# LOC123165465 (60S ribosomal protein L34), Triticum aestivum

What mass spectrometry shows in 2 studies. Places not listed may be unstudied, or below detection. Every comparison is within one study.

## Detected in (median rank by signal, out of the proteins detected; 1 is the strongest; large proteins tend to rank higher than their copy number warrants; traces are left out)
• root: #1200 of 6100 (1 study)
• leaf: #1700 of 4100 (1 study)

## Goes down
• drought (20% PEG-6000, 8 days) vs control [leaves of hydroponically grown wheat seedlings (cultivar Leningradskaya 6)]: 1.4-fold (n=3)